# 3-oxoacyl-[acyl-carrier-protein] reductase (CBR4), Homo sapiens (entries 1 to 223 of 447)

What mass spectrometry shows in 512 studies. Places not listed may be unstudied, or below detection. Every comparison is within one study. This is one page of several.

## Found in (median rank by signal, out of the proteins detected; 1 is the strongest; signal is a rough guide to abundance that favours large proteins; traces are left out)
* occipital artery — #450 of 4200 (1 study)
* temporal artery — #520 of 4200 (1 study)
* kidney tubulointerstitium — #700 of 6800 (1 study)
* primary hepatocytes — #730 of 4900 (3 studies, 650 to 840)
* hepatocytes — #660 of 3500 (7 studies, 530 to 770)
* left atrium — #900 of 5300 (1 study)
* right atrium — #900 of 5200 (2 studies, 810 to 980)
* skin tumor — #1000 of 6500 (1 study)
* mammary xenograft tumor (Homo sapiens with Mus musculus) — #1200 of 8100 (1 study)
* liver — #900 of 4700 (20 studies, middle half 820 to 1100)
* left ventricle myocardium — #700 of 2700 (2 studies, 210 to 1200)
* VCaP cells — #1100 of 6300 (2 studies, 910 to 1300)
* blastocyst — #1100 of 5800 (1 study)
* kidney cortex — #1000 of 4600 (2 studies, 780 to 1200)
* hepatocyte spheroids — #870 of 3200 (3 studies, 740 to 1000)
* exocrine pancreas — #1200 of 5800 (2 studies, 720 to 1700)
* interventricular septum — #1200 of 5400 (1 study)
* differentiated neurons — #950 of 3200 (1 study)
* LNCaP cells — #1300 of 6100 (6 studies, 910 to 2400)
* heart left ventricle — #1200 of 4300 (4 studies, 670 to 1600)
* pancreatic neuroendocrine neoplasm — #1500 of 7000 (1 study)
* adrenal gland — #1500 of 6300 (3 studies, 1300 to 1700)
* left ventricle — #1300 of 5000 (5 studies, 680 to 1500)
* LNCaP AI cells — #1600 of 6700 (1 study)
* kidney tubules — #1400 of 5000 (1 study)
* kidney — #1100 of 3100 (8 studies, middle half 800 to 1400)
* liver spheroids — #1200 of 3700 (2 studies, 560 to 1800)
* heart — #1000 of 2800 (5 studies, 700 to 1700)
* LP-1 cells — #1800 of 8100 (1 study)
* LGG275 astrocytoma cells — #1500 of 5300 (1 study)
* thoracic aorta — #1700 of 6800 (1 study)
* differentiated neural progenitor cells — #1600 of 5900 (1 study)
* NCI-H292 cells — #1600 of 6000 (1 study)
* iPSC-derived cardioids — #1500 of 4600 (1 study)
* right atrial appendage — #1400 of 3900 (1 study)
* SW1463 cells — #2100 of 8600 (1 study)
* stem cell-derived cardiomyocyte aggregates — #1400 of 4000 (1 study)
* retinal pigment epithelium — #1900 of 7100 (1 study)
* left atrial appendage — #1100 of 2200 (1 study)
* germinal vesicle oocytes — #1800 of 6000 (1 study)
* imBMEP-A cells — #1300 of 3500 (1 study)
* prostate tumor orthograft (Homo sapiens with Mus musculus) — #1200 of 3000 (1 study)
* sperm — #1900 of 6800 (2 studies, 1600 to 2200)
* brain — #1700 of 5500 (2 studies, 1600 to 1800)
* patient-derived tumoroids — #1900 of 6600 (1 study)
* NCI-H660 cells — #2200 of 9500 (1 study)
* pancreatic islets — #1800 of 5800 (2 studies)
* thyroid — #1100 of 2200 (1 study)
* skin organoid epidermis — #2000 of 7100 (1 study)
* intestinal organoid monolayers (Homo sapiens with microbial community) — #1900 of 6300 (1 study)
* HCC1937 cells — #1500 of 4100 (1 study)
* rectal cancer — #1500 of 4000 (1 study)
* prostate cancer organoids — #2000 of 7100 (1 study)
* skeletal muscle fibers — #1000 of 1900 (4 studies, 980 to 1200)
* soleus muscle — #1700 of 4700 (2 studies, 990 to 2300)
* kidney organoids — #1600 of 4200 (1 study)
* choroid plexus organoids — #1900 of 6300 (1 study)
* right ventricle myocardium — #1300 of 2600 (1 study)
* cultured adipocytes — #1900 of 6000 (1 study)
* esophagus — #1700 of 4700 (2 studies, 1000 to 2400)
* 2-cell embryo — #2000 of 6100 (1 study)
* iPSC-derived dopaminergic neurons — #2400 of 8800 (1 study)
* pancreas — #1700 of 4500 (5 studies, 1600 to 2100)
* type 1 skeletal muscle fibers — #1100 of 1900 (1 study)
* jejunal enterocytes — #2100 of 6200 (1 study)
* myocardium — #1400 of 2800 (1 study)
* colon goblet cells — #2200 of 6800 (1 study)
* skeletal muscle — #1400 of 2700 (9 studies, middle half 1200 to 1700)
* trigeminal ganglion — #1300 of 2300 (1 study)
* frontal cortex — #2100 of 5500 (2 studies, 1900 to 2200)
* VL-17A cells — #2200 of 6100 (1 study)
* HepaRG cells — #1300 of 2200 (3 studies, 1100 to 1500)
* anterior lens capsule — #2100 of 5500 (1 study)
* iPSC-derived cardiomyocytes — #2200 of 6000 (3 studies, 1500 to 3200)
* myotubes — #2000 of 4800 (1 study)
* type 2 skeletal muscle fibers — #1300 of 1900 (1 study)
* LS180 cells — #3000 of 11000 (1 study)
* transplanted colon organoids — #2000 of 4700 (1 study)
* craniopharyngioma — #1700 of 3600 (1 study)
* middle temporal gyrus — #1700 of 3200 (1 study)
* thyroid gland — #1900 of 4100 (2 studies, 1300 to 2400)
* sensorimotor cortex — #1700 of 3200 (1 study)
* RC-K8 cells — #2600 of 7800 (1 study)
* prostate cancer cells — #2900 of 9600 (1 study)
* MV4-11 cells — #2600 of 7400 (3 studies, 1900 to 4700)
* brainstem — #1900 of 4000 (1 study)
* substantia nigra — #2100 of 5000 (2 studies, 1300 to 3000)
* liver metastasis — #2500 of 7000 (1 study)
* D283 Med cells — #3000 of 9600 (1 study)
* H460 cells — #2500 of 6500 (1 study)
* HPAF-II cells — #1300 of 1900 (1 study)
* chronic lymphocytic leukemia cells — #1900 of 3800 (3 studies, 1100 to 2200)
* SK-N-BE(2) cells — #2700 of 7600 (1 study)
* vertebra bone marrow — #2300 of 5400 (1 study)
* organotypic epidermis — #2600 of 6700 (1 study)
* enteroids — #2500 of 6300 (1 study)
* proximal tubular epithelial cells — #2500 of 6400 (1 study)
* BT-474 cells — #2500 of 6100 (3 studies, 2200 to 4200)
* T cells — #2000 of 4000 (1 study)
* medulla oblongata — #1700 of 2900 (1 study)
* low-grade serous ovarian carcinoma cell lines — #2400 of 5500 (1 study)
* memory T cells — #2400 of 5500 (1 study)
* midbrain organoids — #2600 of 6300 (1 study)
* cerebral cortex — #2400 of 5500 (4 studies, 1700 to 2600)
* BE(2)-C cells — #2800 of 7400 (1 study)
* cardiac microtissue — #1900 of 3300 (1 study)
* HepG2 cells — #2800 of 7400 (14 studies, middle half 2400 to 3500)
* CD8+ T cells — #1800 of 2900 (1 study)
* Caco-2 cells — #2700 of 6800 (3 studies, 2000 to 4500)
* cerebellum — #1900 of 3300 (2 studies, 1800 to 2000)
* CD4+ T cells — #2900 of 7700 (2 studies, 1700 to 4100)
* colon — #2500 of 5600 (2 studies, 2100 to 2900)
* metastatic pancreatic ductal adenocarcinoma tumor — #2800 of 7000 (1 study)
* NCI-H929 cells — #3100 of 8500 (1 study)
* CD4+CCR6+ T cells — #2400 of 5000 (1 study)
* prefrontal cortex — #3100 of 8500 (1 study)
* JJN-3 cells — #3100 of 8400 (1 study)
* skin — #2500 of 5300 (2 studies, 2300 to 2600)
* perirhinal cortex — #2400 of 4900 (1 study)
* parietal cortex — #2100 of 3700 (1 study)
* colon organoids — #2900 of 7500 (1 study)
* 22Rv1 cells — #2800 of 6700 (3 studies, 2100 to 3500)
* MDA-MB-415 cells — #2200 of 4000 (1 study)
* KMS-34 cells — #2300 of 4700 (1 study)
* peripheral blood mononuclear cells — #2700 of 6300 (3 studies, 1600 to 2700)
* Merkel cell carcinoma xenograft tumor (Homo sapiens with Mus musculus) — #3600 of 11000 (1 study)
* olfactory mucosa — #2000 of 3300 (1 study)
* colorectal tumor — #2700 of 6100 (3 studies, 2600 to 3400)
* pelvis bone marrow — #2600 of 5500 (1 study)
* mobilized peripheral blood CD34+ cells — #3200 of 8300 (1 study)
* olfactory bulb — #2100 of 3300 (1 study)
* subcutaneous adipose tissue — #2500 of 4800 (2 studies, 1300 to 3700)
* iPSC-derived macrophages — #2600 of 5300 (3 studies, 2000 to 3300)
* OPM-2 cells — #3200 of 8100 (1 study)
* jejunal mucosa — #2900 of 6400 (1 study)
* entorhinal cortex — #2500 of 4800 (1 study)
* bone marrow plasma cells — #2800 of 5900 (1 study)
* stratum corneum — #2100 of 3500 (1 study)
* naive T cells — #2700 of 5400 (1 study)
* GP2d cells — #3000 of 6700 (1 study)
* Ramos cells — #2700 of 5400 (2 studies, 2600 to 2700)
* BT-20 cells — #2900 of 6000 (2 studies, 1900 to 3800)
* melanoma — #3200 of 7300 (3 studies, 2400 to 4800)
* diffuse intrinsic pontine glioma cells — #2300 of 3800 (1 study)
* SK-OV-3 cells — #2300 of 3900 (2 studies, 1600 to 3100)
* iPSC-derived microglia — #3100 of 6700 (2 studies, 2700 to 3500)
* cortical organoids — #2600 of 4900 (1 study)
* hippocampus — #2600 of 4700 (2 studies, 2300 to 2900)
* A431 cells — #2500 of 4400 (1 study)
* endometrium — #2400 of 4000 (1 study)
* colorectal cancer organoids — #3000 of 6400 (1 study)
* Calu-3 cells — #3300 of 7400 (2 studies)
* exocrine pancreas parenchyma — #2900 of 5900 (1 study)
* head and neck squamous cell carcinoma tumor — #3700 of 9200 (1 study)
* pancreatic duct-like organoids — #2800 of 5200 (2 studies, 2300 to 3200)
* ovarian tumor — #3300 of 7300 (3 studies, 2700 to 4400)
* hematopoietic stem cells — #2300 of 3500 (1 study)
* KYSE-270 cells — #3600 of 8300 (1 study)
* MM.1S cells — #3100 of 6100 (6 studies, 1700 to 4100)
* jejunal enteroids — #3200 of 6700 (1 study)
* N/TERT-1 keratinocytes — #3200 of 6900 (1 study)
* colon mucosa — #2700 of 4600 (2 studies)
* cardiac organoids — #2900 of 5200 (2 studies, 1600 to 4200)
* double-positive cells — #3000 of 5800 (1 study)
* Calu-3 cells (Homo sapiens with Severe acute respiratory syndrome coronavirus 2) — #3500 of 7500 (2 studies, 3400 to 3600)
* CA1 region of hippocampus — #2900 of 5300 (1 study)
* HMy2.C1R cells — #3600 of 7700 (1 study)
* KM12 cells — #2600 of 4300 (1 study)
* iPSC-derived astrocytes — #3300 of 6800 (3 studies, 1600 to 3900)
* articular chondrocytes — #3400 of 7200 (1 study)
* OE33 cells — #2500 of 3700 (1 study)
* granulosa cells — #3100 of 5700 (1 study)
* MCF-7 cells — #3500 of 7300 (10 studies, middle half 3100 to 4300)
* MEG-01 cells — #3600 of 7400 (1 study)
* microglia — #3500 of 7200 (1 study)
* blood neutrophils — #3000 of 5000 (1 study)
* Ishikawa cells — #3500 of 6800 (1 study)
* AMO-1 cells — #3100 of 5300 (1 study)
* AML cells — #3300 of 6000 (3 studies, 2200 to 4000)
* keratinocytes — #2600 of 3900 (2 studies, 2600 to 2700)
* IGROV1 cells — #3100 of 5200 (1 study)
* breast tumor — #3000 of 4900 (3 studies, 800 to 4200)
* Ewing sarcoma xenograft tumors (Homo sapiens with Mus musculus) — #3200 of 5600 (1 study)
* brain organoids (Homo sapiens with Oropouche virus) — #3100 of 5200 (1 study)
* neurons — #3200 of 5800 (1 study)
* neural progenitor cells — #3500 of 6700 (2 studies, 2500 to 4500)
* NALM-6 cells — #3800 of 8100 (1 study)
* iPSC-derived neural cells — #3900 of 8300 (1 study)
* SK-N-SH cells (Homo sapiens with Severe acute respiratory syndrome coronavirus 2) — #2900 of 4600 (1 study)
* TEX cells — #3500 of 6800 (1 study)
* lung — #4000 of 8800 (3 studies, 3800 to 4200)
* OCI-Ly1 cells — #3900 of 7900 (1 study)
* HaCaT cells — #3400 of 6200 (4 studies, 550 to 5100)
* breast — #3600 of 6600 (2 studies, 3300 to 3800)
* CD34+ hematopoietic stem/progenitor cells — #3700 of 7000 (1 study)
* dentate gyrus — #3100 of 4900 (1 study)
* MOLT-4 cells — #3300 of 5600 (2 studies, 3200 to 3400)
* CD34+ bone marrow cells — #2800 of 4100 (1 study)
* SH-SY5Y cells — #4100 of 8400 (7 studies, 3300 to 6500)
* medulloblastoma — #4000 of 8200 (1 study)
* skull bone marrow — #2900 of 4300 (1 study)
* white matter — #3200 of 5200 (2 studies, 2200 to 4300)
* induced neurons — #3700 of 7000 (2 studies, 3500 to 3900)
* A-498 cells — #3800 of 7400 (1 study)
* LS1034 cells — #4000 of 7900 (1 study)
* medulloblastoma tumor — #4100 of 8300 (1 study)
* MCF10A cells — #3800 of 7200 (5 studies, 3400 to 5100)
* cultured breast cell line — #3800 of 6900 (1 study)
* pelvis — #3400 of 5400 (1 study)
* PSN1 cells — #4300 of 8900 (1 study)
* A549 cells (Homo sapiens with Simian adenovirus Y25 with Severe acute respiratory syndrome coronavirus 2) — #3600 of 6400 (1 study)
* synovial membrane — #3800 of 7000 (1 study)
* Caco-2 cells (Homo sapiens with Severe acute respiratory syndrome coronavirus 2) — #3600 of 6100 (2 studies, 2700 to 4400)
* AML blasts — #3500 of 5800 (2 studies)
* HepAD38 cells — #3000 of 4400 (1 study)
* Huh7 cells — #3900 of 7400 (7 studies, 2000 to 6000)
* HCT116 cells — #3900 of 7200 (11 studies, middle half 3400 to 4100)
* MDA-MB-231 cells — #4200 of 8200 (4 studies, 2800 to 5600)
* JeKo-1 cells — #3400 of 5500 (1 study)
* temporal cortex — #3400 of 5300 (1 study)
* U2OS cells — #4100 of 7700 (4 studies, 3000 to 5500)
* H441 cells — #4100 of 7700 (2 studies)
* intestinal epithelial cell monolayers — #3400 of 5500 (1 study)